Homo sapiens GLRB Glycine receptor subunit beta

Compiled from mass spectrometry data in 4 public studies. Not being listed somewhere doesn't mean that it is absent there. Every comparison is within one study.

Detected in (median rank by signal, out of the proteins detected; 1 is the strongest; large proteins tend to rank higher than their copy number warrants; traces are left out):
* placenta	rank 1200 of 2500 (1 study)
* prefrontal cortex	rank 5300 of 8500 (1 study)

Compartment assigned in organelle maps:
* nucleus (UniProt gives postsynaptic cell membrane and synapse)	NCI-H2009 cells

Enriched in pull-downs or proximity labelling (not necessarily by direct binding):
* GFP pull-downs from human cultured epithelial cells | TXNDC15-GFP pull-down vs control IP | 6.8× (n=2)